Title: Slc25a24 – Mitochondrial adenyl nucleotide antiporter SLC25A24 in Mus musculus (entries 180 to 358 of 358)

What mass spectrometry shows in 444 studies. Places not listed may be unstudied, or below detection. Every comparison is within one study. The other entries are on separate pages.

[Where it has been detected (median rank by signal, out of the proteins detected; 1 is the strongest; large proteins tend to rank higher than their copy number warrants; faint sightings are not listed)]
- lung adenocarcinoma cells  no. 2000 of 5500 (1 study)
- skeletal muscle  no. 1900 of 4600 (5 studies, 1400 to 3700)
- T-cell blasts  no. 1800 of 4100 (1 study)
- Paneth cells (Mus musculus with Salmonella enterica)  no. 1900 of 4600 (1 study)
- right atrium  no. 2100 of 5500 (2 studies, 2000 to 2100)
- E0771 cells  no. 2200 of 6000 (1 study)
- pancreatic islets  no. 2400 of 7200 (4 studies, 1900 to 2700)
- somites  no. 2600 of 7500 (1 study)
- thalamus  no. 2800 of 8800 (1 study)
- gonadal adipose tissue  no. 2400 of 6400 (1 study)
- anterior presomitic mesoderm  no. 2600 of 7500 (1 study)
- skin  no. 1600 of 2700 (3 studies, 1500 to 1600)
- tail tendon  no. 1500 of 2300 (1 study)
- NCU10K cells  no. 1900 of 3600 (1 study)
- left atrium  no. 2300 of 5300 (2 studies, 2100 to 2500)
- cardiac endothelial cells  no. 1500 of 2100 (1 study)
- RAW264.7 cells (Mus musculus with Streptococcus suis)  no. 1700 of 2800 (1 study)
- brown adipose tissue  no. 2500 of 6000 (5 studies, 1800 to 3800)
- kidney  no. 2700 of 6600 (13 studies, middle half 2000 to 3300)
- cardiomyocytes  no. 2500 of 5800 (2 studies, 1700 to 3400)
- leukemia stem cells  no. 2600 of 6100 (2 studies, 2400 to 2800)
- cortex  no. 2700 of 6700 (1 study)
- microglia  no. 2400 of 5100 (4 studies, 1000 to 4300)
- fetal liver HSPCs  no. 2100 of 3800 (1 study)
- blood basophils  no. 2100 of 3700 (1 study)
- preCFU-E bone marrow progenitors  no. 2300 of 4400 (1 study)
- lymph node T cells  no. 3000 of 7000 (1 study)
- thymus  no. 3200 of 7900 (2 studies, 2900 to 3500)
- spermatogonia  no. 3100 of 7300 (1 study)
- posterior presomitic mesoderm  no. 3200 of 7400 (1 study)
- testis  no. 3200 of 7200 (5 studies, 930 to 4100)
- cultured microglia  no. 3200 of 7000 (1 study)
- naive CD4+ T cells  no. 2500 of 4200 (2 studies, 1900 to 3000)
- hepatocytes  no. 3200 of 7100 (2 studies, 2600 to 3900)
- Th2 cells  no. 3200 of 7200 (2 studies, 2000 to 4400)
- spinal cord stem cell cultures  no. 3400 of 7700 (1 study)
- pancreas  no. 3400 of 7400 (2 studies)
- muscle-tendon junction  no. 2300 of 3400 (1 study)
- astrocytes  no. 3300 of 6800 (2 studies, 3000 to 3700)
- right ventricle  no. 2800 of 4900 (3 studies, 2700 to 2900)
- adipose tissue  no. 3300 of 6500 (1 study)
- primary neurons  no. 3900 of 9200 (1 study)
- soleus muscle  no. 2900 of 4900 (4 studies, 2000 to 3400)
- activated splenocytes  no. 2900 of 5000 (1 study)
- heart left ventricle  no. 2900 of 5100 (2 studies, 2300 to 3600)
- heart  no. 2900 of 4800 (13 studies, middle half 2300 to 3000)
- prefrontal cortex  no. 3300 of 6200 (3 studies, 3300 to 4300)
- submandibular gland  no. 2600 of 3900 (1 study)
- induced regulatory T cells  no. 2600 of 3800 (1 study)
- sublingual gland  no. 2700 of 3900 (1 study)
- left ventricle  no. 3100 of 4900 (4 studies, 2700 to 3200)
- hippocampus  no. 3500 of 6400 (6 studies, 2500 to 4700)
- retinal progenitor cells  no. 3000 of 4700 (1 study)
- liver  no. 3500 of 6400 (22 studies, middle half 2800 to 4200)
- striatum  no. 4100 of 8300 (2 studies, 3200 to 4900)
- activated B cells  no. 4000 of 7800 (2 studies, 3600 to 4500)
- head  no. 3500 of 5800 (1 study)
- brain  no. 4000 of 6900 (13 studies, middle half 3300 to 4400)
- activated CD4+ T cells  no. 3400 of 4800 (1 study)
- cerebral cortex  no. 4500 of 8600 (1 study)
- hypothalamus  no. 4000 of 6700 (4 studies, 3500 to 4700)
- B cells  no. 4000 of 6800 (2 studies, 4000 to 4100)
- embryo  no. 3700 of 5700 (1 study)

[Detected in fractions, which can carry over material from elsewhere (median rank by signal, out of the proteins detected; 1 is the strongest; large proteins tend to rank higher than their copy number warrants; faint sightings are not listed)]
- GT1-7 cells, mitochondria  no. 130 of 3400 (1 study)
- urinary bladder, integral membranes  no. 110 of 1800 (1 study)
- intestine, integral membranes  no. 140 of 1900 (1 study)
- pancreatic cancer cells, cell surface  no. 85 of 590 (1 study)
- GT1-7 cells, light organelle pellet  no. 220 of 3500 (1 study)
- lung, integral membranes  no. 210 of 2200 (1 study)
- C2C12 cells, nucleus  no. 340 of 5800 (1 study)
- bone marrow, membranes  no. 420 of 8500 (1 study)
- small intestinal epithelial cells, membranes  no. 450 of 6400 (1 study)
- gonadal white adipocytes, culture medium  no. 570 of 6900 (1 study)
- embryonic fibroblasts, membranes  no. 430 of 3700 (1 study)
- brain microvessels, microvascular fragments  no. 770 of 9100 (1 study)
- primary myoblasts, cytoplasm  no. 510 of 3800 (1 study)
- spleen, integral membranes  no. 410 of 2200 (1 study)
- intestinal organoids, mitochondria  no. 450 of 2700 (1 study)
- mesothelial cells, membranes  no. 780 of 6000 (1 study)
- tail tendon, soluble fraction  no. 590 of 2600 (1 study)
- hepatic stellate cells, membranes  no. 740 of 3900 (1 study)
- iKras PDAC cells, OOPS organic phase  no. 770 of 2600 (1 study)
- C2C12 cells, cytoplasm  no. 1300 of 6900 (1 study)

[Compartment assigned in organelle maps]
- mitochondrion  kidney, liver, RAW264.7 cells

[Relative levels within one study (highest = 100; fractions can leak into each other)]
- right atrium 100, left atrium 72, right ventricle 39, left ventricle 24
- glomerular endothelial cells 100, mesangial cells 83, podocytes 44
- intestinal villus 100, intestinal smooth muscle 48, intestinal crypt (Paneth cell-enriched) 29
- lung 100, spleen 5, kidney 3, thymus 2
- BV-2 cells 100, cultured microglia 31, microglia 1
- large intestine 100, small intestine 44, stomach 36, spleen 28, down to kidney 5
- paw skin 100, sciatic nerve 74, dorsal root ganglion 73, dorsal spinal cord 12
- fractions of 4T1 cells: motile vesicles 100, 2800 g pellet 88, blebbisomes 84, large extracellular vesicles 15, down to small extracellular vesicles 1

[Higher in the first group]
- Myc knockout vs control — splenic follicular B cells from mice, sorted and activated in culture with anti-IgM and IL-4 for 24 h — 1.7-fold (n=3)
- mTOR inhibitor (2 days) vs normal E4.5 — single pre-implantation mouse embryos — 1.7-fold (n=5)
- mTOR inhibitor (5 days) vs normal E4.5 — single pre-implantation mouse embryos — 2.8-fold (n=4)
- Compound 27 Elovl1 inhibitor (7 days) vs vehicle — membrane fraction of bone marrow cells from INR leukemic mice co-cultured with bone marrow endothelial cells — 1.7-fold (n=3)
- high-fat diet vs normal chow diet — interscapular brown adipose tissue of mice — 1.5-fold (n=4)
- Dot1l knockout vs wild type — mouse CD8 T cells activated and expanded in culture for 8 days — 1.6-fold (n=4)
- germ-free vs conventional microbiota — cecum of adult female C57BL/6J mice — 1.8-fold (n=7)
- CYLD-deficient vs wild-type, day 3 of reprogramming — mouse embryonic fibroblasts and early iPSC colonies during reprogramming with Yamanaka factors — 2.4-fold (n=3)
- CYLD-deficient vs wild-type, day 4 of reprogramming — mouse embryonic fibroblasts and early iPSC colonies during reprogramming with Yamanaka factors — 1.7-fold (n=3)
- 72 h vs 0 h — mouse embryonic stem cell-derived gastruloids — quantified only in 72 h (n=3)
- 96 h vs 0 h — mouse embryonic stem cell-derived gastruloids — 1.7-fold (n=3)
- 120 h vs 0 h — mouse embryonic stem cell-derived gastruloids — 2-fold (n=3)
- heterozygous Chchd10 mutant knock-in vs wild type — heart tissue of mice — 1.3-fold (n=4)
- day 4 neutrophils vs day 0 progenitors, control cells — neutrophils differentiated from mouse Hoxb8 cells for 4 days vs mouse Hoxb8 cell-derived progenitors, before differentiation — 11-fold (n=3)
- 4-OHT-induced Cdk8 deletion (Cdk8/19 knockout) vs ethanol vehicle — small intestinal organoids from VillinCreER T2 Cdk8 flox/flox Cdk19 knockout mice — 1.7-fold (n=3)
- ischemia-reperfusion injury vs sham, both on control diet — kidney of male mice — 2-fold (n=3)
- ischemia-reperfusion injury vs sham, both on methionine-deprived diet — kidney of male mice — 1.6-fold (n=3)
- liver-specific Uox knockout vs control — kidney of mice with hepatocyte-specific Uox deletion and control mice — 1.9-fold (n=6)
- hepatocyte-specific HyD-LIR-Venus expression (Alb-Cre) vs HyD-LIR flox/flox control without Cre — livers of 5-week-old HyD-LIR flox/flox mice — 11-fold
- CCl4 vs olive oil control — liver of male C57BL/6 mice — 1.9-fold (n=3)
- hepatocyte Tsc1 knockout with RagA GTP vs wild type — livers of adult female mice after 24 h fasting — 1.8-fold (n=4)
- advanced NASH (fibrotic) vs normal — liver of mice — 2-fold (n=8)
- liver-specific Lonp1 knockout vs wild type — liver of mice — quantified only in Lonp1 knockout (n=3)
- hepatocyte-specific Atg7 knockout vs control — cytoplasmic fraction of livers from 3-month-old C57BL/6 mice — 30-fold
- hepatocyte Atg7 knockout with p62 S351A vs control — cytoplasmic fraction of livers from 3-month-old C57BL/6 mice — 11-fold
- brigatinib vs DMSO — mouse lung tumor-derived cells expressing Eml4-Alk variant 1 — 2.2-fold (n=4)
- Erk1 R84S vs wild-type Erk1, day 3 — NIH3T3 mouse fibroblast stable clones expressing human Erk1 — 1.5-fold (n=3)
- cerulein-induced acute pancreatitis vs sham — pancreas of mice — 1.6-fold (n=6)
- Pkp2 conditional knockout vs control — right ventricle of mice — 1.4-fold (n=5)
- zygotene vs leptotene spermatocytes — sorted male germ cells from mouse testis — 2.9-fold (n=3)
- human aromatase overexpression (AROM+) vs wild type — testis of 11-month-old male mice — 3-fold (n=3)
- Mov10l1 conditional knockout vs littermate control — testes of adult mice — 2-fold (n=5)

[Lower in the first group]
- trametinib plus nintedanib (3 days) vs untreated — secreted proteins in concentrated culture supernatant of mouse 9091 pancreatic cancer cells — 2.4-fold (n=3)
- LPS + IL-4 stimulation vs naive — primary B cells from mouse lymph nodes, activated in culture — 5.8-fold (n=3)
- activated vs naive — primary B cells from mouse lymph nodes — 3.6-fold (n=3)
- LPS and IL-4 (24 h) vs naive — CD19+ B cells sorted from lymph nodes of adult C57BL/6 mice — 2.6-fold (n=3)
- anti-IgM (40 h) vs naive — B cells purified from lymph nodes of adult C57BL/6 mice — 11-fold (n=3)
- anti-IgM + anti-CD40 (40 h) vs naive — B cells purified from lymph nodes of adult C57BL/6 mice — 7.1-fold (n=3)
- anti-IgM + anti-CD40 + IL-4 (40 h) vs naive — B cells purified from lymph nodes of adult C57BL/6 mice — 3.3-fold (n=3)
- anti-IgM + IL-4 (40 h) vs naive — B cells purified from lymph nodes of adult C57BL/6 mice — 4.1-fold (n=3)
- CD3/CD28 stimulation for 48 h vs not stimulated, Foxk1 knockout — CD8+ T cells from wild-type mice — 2.8-fold (n=4)
- wild-type C. rodentium-attached cells (6 dpi) vs uninfected — EpCAM+ colonic epithelial cells sorted from distal colon of C57BL/6 mice — 1.9-fold (n=3)
- CRM12 C. rodentium-attached cells (6 dpi) vs uninfected — EpCAM+ colonic epithelial cells sorted from distal colon of C57BL/6 mice — 1.6-fold (n=3)
- Usp30 knockout vs wild type, IL-2 maintained — in vitro activated cytotoxic T lymphocytes from mouse, maintained in IL-2 — 4-fold (n=4)
- Usp30 knockout vs wild type, both restimulated with anti-CD3 for 4.5 h — in vitro activated cytotoxic T lymphocytes from mouse, maintained in IL-2 — 3.3-fold (n=4)
- Usp30 knockout vs wild type, both restimulated with anti-CD3 for 4.5 h plus cycloheximide — in vitro activated cytotoxic T lymphocytes from mouse, maintained in IL-2 — 3.5-fold (n=4)
- day 3 vs day 0 of reprogramming, wild-type — mouse embryonic fibroblasts and early iPSC colonies during reprogramming with Yamanaka factors — 2.3-fold (n=3)
- day 3 vs day 0 of reprogramming, CYLD-deficient — mouse embryonic fibroblasts and early iPSC colonies during reprogramming with Yamanaka factors — 1.8-fold (n=3)
- LPS (6 h) vs untreated — immortalized mouse macrophages (wild type) — 1.5-fold (n=3)
- LPS (24 h) vs untreated, in MARCKS knockout cells — immortalized mouse macrophages with CRISPR MARCKS knockout — 1.7-fold (n=3)
- high-fat diet-induced obesity vs chow-fed control — inguinal white adipose tissue of adult male C57BL/6J mice — 1.7-fold (n=5)
- wild-type Citrobacter rodentium infection vs uninfected — intestinal epithelial cells isolated from the colon of mice — 1.6-fold (n=2)
- 4 weeks vs 1 week of age — kidney of C57BL/6J mice — 2-fold (n=10)
- NPLC0393 vs no NPLC0393, both with CCl4 — liver of male C57BL/6 mice — 1.6-fold (n=3)
- 4 weeks vs 1 week of age — liver of C57BL/6J mice — 2.1-fold (n=10)
- p62 T352A knock-in vs p62 wild type, both with hepatocyte Atg7 knockout — cytoplasmic fraction of livers from 3-month-old C57BL/6 mice — 23-fold
- Nedd4-2 conditional knockout vs control, both on vehicle food — lungs of adult mice with doxycycline-inducible Nedd4-2 deletion in lung epithelial cells and littermate controls — 2-fold (n=8)
- IL-4 vs untreated — cultured primary mouse mast cells — 1.6-fold (n=4)
- IL-4 and IL-33 vs untreated — cultured primary mouse mast cells — 1.7-fold (n=4)
- tirapazamine-resistant subline (kept in 5 µM tirapazamine) vs parental line — mouse MH22a hepatoma cells — 1.4-fold (n=3)
- valinomycin vs vehicle — mouse NIH-3T3 fibroblasts — quantified only in DMSO control (n=3)
- smooth muscle-specific LRP1 knockout vs wild type — superior mesenteric artery of 14-week-old mice — 1.6-fold (n=4)
- corneal abrasion (18 h) vs basal, in Pax6+/- mutant mice — tears of adult female mice — 1.6-fold (n=5)

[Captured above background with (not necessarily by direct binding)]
- FZD4-BioID pull-down vs GFP-BioID pull-down — streptavidin pull-downs of V5-FZD4-BioID from mouse bEnd.3 brain endothelial cells vs streptavidin pull-downs of GFP-BioID from mouse bEnd.3 brain endothelial cells — 5.2-fold (n=2)
- ATG7(1) pull-down vs empty vector pull-down — anti-FLAG pull-downs from Atg7 knockout mouse embryonic fibroblasts — 2.1-fold (n=3)
- TurboID pull-down vs general negative control — TurboID streptavidin pull-downs from mouse embryonic fibroblast cells — 2.8-fold (n=5)
- 3XFLAG-TAZ pull-down vs 3XFLAG-Ruby pull-down — anti-FLAG pull-downs from conditionally immortalized mouse podocytes (hsMPs) expressing 3XFLAG-tagged protein — quantified only in TAZ bait (n=5)

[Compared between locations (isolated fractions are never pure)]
- big EVs vs small EVs — Mus musculus 4T1 cells — quantified only in big EVs (n=3)
- MoVes vs small EVs — extracellular vesicles from mouse 4T1 breast cancer cells — 170-fold higher (n=3)
- MoVes vs large EVs — extracellular vesicles from mouse 4T1 breast cancer cells — 5.9-fold higher (n=3)
- brain capillary fraction vs whole brain lysate — Mus musculus — 6.4-fold higher (n=4)
- isolated brain endothelial cells vs full brain tissue — Mus musculus — 12-fold higher (n=4)
- dorsal spinal cord vs dorsal root ganglia — Mus musculus — 5.8-fold lower (n=6)
- crypt region (Paneth cell-enriched) vs villi — laser-capture microdissected regions of mouse small intestine — 3.5-fold lower (n=3)
- left atrium vs left ventricle — heart tissue of mice — 2.5-fold higher (n=3)
- lung vs kidney — Mus musculus — 30-fold higher (n=3)
- lung vs liver, ZT7 — Mus musculus nuclear extract — quantified only in Lung ZT7 (n=3)
- lung vs liver, ZT10 — Mus musculus nuclear extract — 11-fold higher (n=3)
- pDC vs cDC2 — Mus musculus — 1.5-fold higher (n=4)
- podocytes vs endothelial cells — Mus musculus — 1.9-fold lower (n=5)
- preCFU-E vs preMegE, both wild type — Mus musculus — 1.9-fold lower (n=3)
- right atrium vs right ventricle — heart tissue of mice — 2.5-fold higher (n=3)
- epithelial cell-enriched fraction vs whole jejunum tissue — Mus musculus — 2.1-fold higher (n=9)
- CD8+ vs CD4+ T-cell blast lysate — Mus musculus T-cell blasts — 4.2-fold lower (n=3)
- tendon vs central muscle — soleus muscle of mice, dissected into parts — 4.9-fold higher (n=4)
- tendon vs muscle-tendon junction — soleus muscle of mice, dissected into parts — 3.4-fold higher (n=4)
- thymus vs spleen — Mus musculus — 3.9-fold lower (n=3)